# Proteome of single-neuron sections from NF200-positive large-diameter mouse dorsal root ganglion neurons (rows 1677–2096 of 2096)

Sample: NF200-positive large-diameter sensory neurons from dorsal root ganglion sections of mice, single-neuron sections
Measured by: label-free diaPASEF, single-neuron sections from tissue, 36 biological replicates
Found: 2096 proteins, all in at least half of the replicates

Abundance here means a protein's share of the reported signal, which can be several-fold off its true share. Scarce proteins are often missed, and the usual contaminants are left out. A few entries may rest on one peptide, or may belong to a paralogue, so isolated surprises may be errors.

Rank	Gene	Amount (ppm)
1677	Eif2b5	100
1678	Chtop	100
1679	Mecp2	100
1680	Csrp1	100
1681	Nfu1	100
1682	Rdh14	100
1683	Capza1	100
1684	Nup214	100
1685	Ccdc124	100
1686	Tp53bp1	100
1687	Ppt1	100
1688	Sugp2	100
1689	Ckap5	100
1690	Entpd2	100
1691	Golga3	100
1692	Mccc1	100
1693	Lpin1	100
1694	Vwa8	100
1695	Pcbp4	100
1696	Rabep1	100
1697	Lars2	100
1698	Sirt2	100
1699	Acaa1a	100
1700	Pfdn6	100
1701	Prkg1	100
1702	Nif3l1	100
1703	Dnaja3	100
1704	Rhot1	100
1705	Stk24	100
1706	Bpnt1	100
1707	Snw1	100
1708	Lsm6	100
1709	Igf2r	100
1710	Snrpd1	100
1711	Map6	100
1712	Gpx1	100
1713	Arhgap1	100
1714	Ap1s2	100
1715	Htatip2	99
1716	H2az1/H2az2	99
1717	Ipo5	99
1718	Ecpas	99
1719	Tango2	99
1720	Dpp3	99
1721	Dnajb4	98
1722	Bcat2	98
1723	Eif2b3	98
1724	Lclat1	98
1725	Cnpy3	98
1726	Znf326	98
1727	Rabggta	97
1728	Scaper	97
1729	Cog4	97
1730	Kif13b	97
1731	Kpna1	97
1732	Bclaf1	97
1733	Plpbp	97
1734	Sdr39u1	97
1735	Dnajc6	97
1736	Ccar1	96
1737	Itgb1	96
1738	Mtx3	96
1739	Hecw1	96
1740	Cstf2	96
1741	Sdf4	96
1742	Brsk1	96
1743	Ddx23	96
1744	Psip1	95
1745	Uba3	95
1746	Sbds	95
1747	Hpcal1	95
1748	Rragc	95
1749	Hsdl1	95
1750	Comtd1	95
1751	Guk1	95
1752	Tcerg1	95
1753	Papln	94
1754	Timm10	94
1755	Dclk2	94
1756	Ak2	94
1757	Gnas	94
1758	Pgls	94
1759	Lsm3	94
1760	Sult4a1	94
1761	Pmm1	93
1762	Nedd4l	93
1763	RtcA	93
1764	Arl1	93
1765	Git1	93
1766	Drg2	93
1767	Clcn6	92
1768	Uvrag	92
1769	Aldh3a2	92
1770	Hip1r	92
1771	Dnajc10	92
1772	Cpd	92
1773	Actr1b	91
1774	Wdr7	91
1775	Micos13	91
1776	Eif2b4	91
1777	Kiaa0513	91
1778	Phf5a	91
1779	Srp14	91
1780	Usp15	91
1781	Fads2	91
1782	Samhd1	91
1783	Fam98b	90
1784	Appl1	90
1785	Pmpcb	90
1786	Nudt3	90
1787	Ahsa2	90
1788	Sec24a	89
1789	Cstb	89
1790	Gga3	89
1791	Ppp1cb	89
1792	Use1	89
1793	Ppm1g	89
1794	Itsn2	89
1795	Psme3	88
1796	Mpp2	88
1797	Mvp	88
1798	Nnt	88
1799	H2bc26/H2bu2	88
1800	Trip11	88
1801	Sarm1	88
1802	Scarb2	87
1803	Sec23ip	87
1804	Actr10	87
1805	Borcs6	86
1806	Mrps23	86
1807	Dzank1	86
1808	Cpsf7	86
1809	Gatm	86
1810	Vipas39	85
1811	Ccdc91	85
1812	Ndufb1	85
1813	Mrpl50	85
1814	Nckipsd	85
1815	Naa50	85
1816	Aarsd1	85
1817	Brap	85
1818	Rgs10	85
1819	Fkbp9	84
1820	Arpc5l	84
1821	Lrrc47	84
1822	Impdh1	83
1823	Dpm3	83
1824	Clybl	83
1825	Mybbp1a	83
1826	Srp54	83
1827	Fbn1	83
1828	Pdcd6	83
1829	Ybx1	82
1830	Nrdc	82
1831	Bin1	82
1832	Stim1	82
1833	Rbm8a	82
1834	Ilf2	82
1835	Dkc1	82
1836	Arfgef3	81
1837	Gda	81
1838	Nckap1	80
1839	Tmem43	80
1840	Sec61a1	80
1841	Glod4	80
1842	Arl2	80
1843	Abi1	80
1844	Pnpo	80
1845	Dcps	80
1846	Pnn	79
1847	Ube3a	79
1848	Nemf	78
1849	Fsd1	78
1850	Pabpn1	78
1851	Tpd52	78
1852	Chmp2b	77
1853	Rala	77
1854	Smu1	77
1855	Adh5	77
1856	Capg	77
1857	Timm44	76
1858	Pnpt1	76
1859	Srsf10	76
1860	Sh3bgrl	76
1861	Sh3bgrl2	76
1862	Cog8	76
1863	Ranbp1	76
1864	Dpm1	75
1865	Cope	75
1866	Gar1	75
1867	Zranb2	75
1868	Cse1l	75
1869	Hcfc1	75
1870	Ufsp2	75
1871	Gnl1	75
1872	Ilk	75
1873	Tbc1d10b	74
1874	Lta4h	74
1875	Tcof1	74
1876	Fkbp1b	74
1877	Ngly1	74
1878	Numbl	74
1879	Chchd2	74
1880	Ddi2	73
1881	Eftud2	73
1882	Dbt	73
1883	Basp1	73
1884	Parp1	73
1885	Iqgap1	73
1886	Rabac1	73
1887	Ptbp1	73
1888	Ap3s1	72
1889	Dhx29	72
1890	Vps51	72
1891	Ethe1	72
1892	Wbp11	72
1893	Vamp1	72
1894	Pycr2	72
1895	Emb	71
1896	Chd4	71
1897	Cert1	71
1898	Nt5c	71
1899	Phpt1	71
1900	Lap3	71
1901	Acsl4	71
1902	Agpat3	71
1903	H2-K1	71
1904	Gstt1	71
1905	Comt	70
1906	Lama4	70
1907	Tomm22	70
1908	Kiaa0319	70
1909	Ranbp3	70
1910	Stard3nl	70
1911	Etf1	70
1912	Ranbp2	69
1913	Ces1c	69
1914	Lpcat4	69
1915	Pym1	69
1916	Slc25a33/Slc25a36	69
1917	Ehd4	69
1918	Apod	69
1919	Lrrn1	69
1920	Gcdh	68
1921	Gpx4	68
1922	Golm2	68
1923	Ddx46	68
1924	Pitpnc1	68
1925	Gstk1	68
1926	Rab24	68
1927	Saa3	68
1928	Cntnap1	68
1929	Prkce	68
1930	Arfgef2	67
1931	Tlcd3b	67
1932	Ssrp1	67
1933	Ipo4	67
1934	Slc16a1	66
1935	Htra2	66
1936	Gosr1	66
1937	Macf1	66
1938	Psme4	66
1939	Gigyf2	66
1940	Hsd17b8	66
1941	Dnajb14	65
1942	Mrpl37	65
1943	Naga	65
1944	Zzef1	65
1945	Uap1l1	65
1946	Khdrbs3	65
1947	Exoc4	65
1948	Lxn	64
1949	Otud4	64
1950	Fnta	64
1951	Syvn1	64
1952	Coq9	64
1953	Selenom	63
1954	Zfyve9	63
1955	Dnajb1	63
1956	C1qc	63
1957	Mccc2	63
1958	Cyfip1	63
1959	Serpinh1	63
1960	Snx1	63
1961	Ist1	63
1962	Rab3gap2	62
1963	Rogdi	62
1964	Syngr1	62
1965	Ankrd52	62
1966	Cul4b	62
1967	Ag2	62
1968	Tiprl	62
1969	Etnk1	61
1970	Ldlr	61
1971	Nup153	61
1972	Rnf214	61
1973	Pi4k2a	61
1974	Vps11	61
1975	Mmut	61
1976	Tktl1	61
1977	Tars2	61
1978	Naxd	60
1979	Pitpnm1	60
1980	Myg1	60
1981	Rcc2	60
1982	Prps1	60
1983	Rab4a	60
1984	Adprh	60
1985	Brox	59
1986	Cast	59
1987	Dctn4	59
1988	Mical1	59
1989	Aip	59
1990	Utrn	59
1991	Atp6v1d	59
1992	Ngfr	59
1993	Ubqln2	59
1994	Ampd3	59
1995	Sez6l2	58
1996	Col14a1	58
1997	Wdr77	58
1998	Esyt2	57
1999	Rab35	57
2000	Nudcd3	57
2001	Tamm41	57
2002	Asrgl1	57
2003	Vps45	57
2004	Prkar2b	57
2005	Naa10	57
2006	Ppp1r2	57
2007	Banf1	56
2008	Acsf2	56
2009	Tcp11l1	56
2010	Ncald	56
2011	Emc3	56
2012	Tnks1bp1	56
2013	Cenpv	55
2014	Ube3c	55
2015	Scyl1	55
2016	Uckl1	55
2017	Map2k4	55
2018	Gemin5	54
2019	Mrpl39	54
2020	Arl3	53
2021	Pex14	53
2022	Sgtb	53
2023	Hmgb3	53
2024	Srgap3	53
2025	Gnb2	53
2026	Lgmn	52
2027	Arfip2	52
2028	Sec62	52
2029	2410002F23Rik	52
2030	Ppp1r12a	52
2031	Gak	52
2032	Washc2	52
2033	Vps53	51
2034	Micu3	51
2035	Itgav	51
2036	Atp2c1	51
2037	Eci2	51
2038	Ppp2r5e	51
2039	Ctnnb1	51
2040	Babam1	51
2041	Top2b	51
2042	Mthfd1	51
2043	Cbx3	50
2044	Hectd3	50
2045	Srsf4	50
2046	Tbl2	49
2047	Mink1	49
2048	Mrps34	49
2049	Lgalsl	49
2050	Lgals8	49
2051	Dnajc11	49
2052	Nbas	49
2053	Usp35	48
2054	Apool	48
2055	Hm13	48
2056	Rbp1	48
2057	Vbp1	48
2058	Arrb1	48
2059	Trappc4	48
2060	Rbm10	48
2061	Tfam	47
2062	Mug1	47
2063	Q8C3W1	47
2064	Anp32e	47
2065	Adsl	46
2066	Luc7l	46
2067	Hepacam	45
2068	Czib	45
2069	Mast1	45
2070	Mrps35	45
2071	Atp8a2	45
2072	Jagn1	45
2073	Acads	44
2074	Ciapin1	43
2075	Tmem33	43
2076	Ablim1	42
2077	Tmod2	41
2078	Ipo9	40
2079	Ptcd3	40
2080	Thumpd1	38
2081	Ssbp1	38
2082	Clptm1	38
2083	Mta1	38
2084	Ddx19a	37
2085	Ap3m1	37
2086	Fhl1	36
2087	Nup35	35
2088	Nup205	35
2089	Ilvbl	34
2090	Dtd1	33
2091	Vamp2	30
2092	Atp8a1	30
2093	Cnrip1	30
2094	Fam98a	24
2095	Pja1	24
2096	Sqstm1	21